# Linoleoyl ethanolamide

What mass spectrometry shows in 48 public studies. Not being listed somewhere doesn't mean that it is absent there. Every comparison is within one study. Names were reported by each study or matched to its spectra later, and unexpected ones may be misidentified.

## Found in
- blood plasma (Homo sapiens) — 9 studies
- feces (Homo sapiens) — 6 studies
- blood plasma (Mus musculus) — 5 studies
- cecal contents (Mus musculus) — 4 studies
- blood serum (Mus musculus) — 3 studies
- feces (microbial community with Homo sapiens) — 3 studies
- skeletal muscle (Bos taurus) — 2 studies
- blood serum (Homo sapiens) — 2 studies
- feces (Mus musculus) — 2 studies
- hippocampus (Rattus norvegicus) — 2 studies
- right ventricle (Rattus norvegicus) — 2 studies
- blood plasma (Rattus norvegicus) — 2 studies
- edible part (Allium cepa) — 1 study
- head (Drosophila melanogaster) — 1 study
- edible part (Glycine max) — 1 study
- thyroid (Homo sapiens) — 1 study
- fallopian tube epithelial cells (Homo sapiens) — 1 study
- ovarian cancer cells (Homo sapiens) — 1 study
- vitreous humor (Homo sapiens) — 1 study
- blood plasma (Mirounga angustirostris) — 1 study
- cecal contents (Mus musculus with Clostridioides difficile) — 1 study
- blood plasma (Mus musculus with Plasmodium chabaudi) — 1 study
- cecum (Mus musculus with Escherichia coli) — 1 study
- cecum (Mus musculus) — 1 study
- cecal contents (Mus musculus with Eggerthella lenta) — 1 study
- large intestine contents (Mus musculus) — 1 study
- large intestine contents (Mus musculus with Eggerthella lenta) — 1 study
- small intestine contents (Mus musculus) — 1 study
- small intestine contents (Mus musculus with Eggerthella lenta) — 1 study
- heart (Mus musculus) — 1 study
- colon mucosa (Mus musculus) — 1 study
- cerebral cortex (Mus musculus) — 1 study
- gastrocnemius muscle (Mus musculus) — 1 study
- CD4+ T cells (Mus musculus) — 1 study
- portal vein plasma (Mus musculus) — 1 study
- edible part (Phaseolus vulgaris) — 1 study
- cortex (Rattus norvegicus) — 1 study
- hypothalamus (Rattus norvegicus) — 1 study
- gastrocnemius muscle (Rattus norvegicus) — 1 study
- skeletal muscle (vastus lateralis) (Rattus norvegicus) — 1 study
- heart (Rattus norvegicus) — 1 study
- kidney (Rattus norvegicus) — 1 study
- adrenal gland (Rattus norvegicus) — 1 study
- colon (Rattus norvegicus) — 1 study
- spleen (Rattus norvegicus) — 1 study
- ovary (Rattus norvegicus) — 1 study
- lung (Rattus norvegicus) — 1 study
- small intestine (Rattus norvegicus) — 1 study
- liver (Rattus norvegicus) — 1 study
- brown adipose tissue (Rattus norvegicus) — 1 study
- white adipose tissue (Rattus norvegicus) — 1 study
- vena cava (Rattus norvegicus) — 1 study
- edible part (Zea mays) — 1 study

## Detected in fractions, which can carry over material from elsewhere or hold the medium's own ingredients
- HT-29 cells, culture medium (Homo sapiens) — 1 study
- Caco-2 cells, culture medium (Homo sapiens) — 1 study
- cultured cells, culture medium (Veillonella parvula) — 1 study

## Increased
- melioidosis vs culture-negative suspected infection — blood plasma of adult patients hospitalized with suspected infection and control participants — 1.7-fold (n=22)
- mdx vs wild type, both after scruff stress — blood plasma of adult male C57BL/10 wild-type and mdx mice — 2.3-fold (n=8)
- scruff stress vs no stress in mdx — blood plasma of adult male C57BL/10 wild-type and mdx mice — 2.6-fold (n=8)
- 30 h after C. difficile challenge vs before challenge — cecal content of cefoperazone-treated adult C57BL/6 mice — 2.2-fold (n=7)
- Crohn's disease vs non-IBD controls — human stool samples — 4.2-fold (n=56)
- age 6 months vs birth — feces of infants and young children — 6.8-fold (n=40)
- age 24 months vs birth — feces of infants and young children — 11-fold (n=40)
- Altered Schaedler flora colonization vs germ-free — feces of adult male C57BL/6 mice — 2.6-fold (n=6)
- specific-pathogen-free microbiota vs germ-free — feces of adult C57BL/6 mice — 2.4-fold (n=6)

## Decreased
- STZ plus high-fat diet (STAM) vs control at 10 weeks of age — serum of male C57BL/6 STAM-model mice at 10 weeks of age — 1.9-fold (n=5)
- restraint stress (collected 45 min later) vs naive — caecal contents of adult male conventional C57BL/6J mice — 1.7-fold (n=7)
- restraint stress (collected immediately) vs naive — caecal contents of adult male colonized germ-free C57BL/6J mice — 2.5-fold (n=7)
- amoxicillin vs vehicle — luminal contents of the colon of C57BL/6 mice — 2-fold (n=5)
- amoxicillin vs vehicle — luminal contents of the distal small intestine of C57BL/6 mice — 3.1-fold (n=6)
- week 4 vs week 1 after diagnosis — stool of people with primary Clostridioides difficile infection — 2.3-fold (n=36)
- monocrotaline with vehicle vs control — right ventricular free wall of adult male rats — 1.8-fold (n=10)
- pasture-finished vs grain-finished — cooked pectoralis profundus muscle of Black Angus cattle — 2.6-fold (n=18)